Title: Candida albicans MDH1-3 – Malate dehydrogenase

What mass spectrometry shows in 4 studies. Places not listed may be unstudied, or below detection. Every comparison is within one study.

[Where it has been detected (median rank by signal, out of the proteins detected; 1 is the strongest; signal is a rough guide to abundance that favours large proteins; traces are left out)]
  bone marrow-derived macrophages (Mus musculus with Candida albicans) [rank 2100 of 9300 (1 study)]
  cultured cells [rank 1600 of 3800 (2 studies, 1100 to 2000)]

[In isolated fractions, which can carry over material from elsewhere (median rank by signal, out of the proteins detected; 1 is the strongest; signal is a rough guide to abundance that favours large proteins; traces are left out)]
  cultured cells, mitochondria [rank 150 of 2000 (1 study)]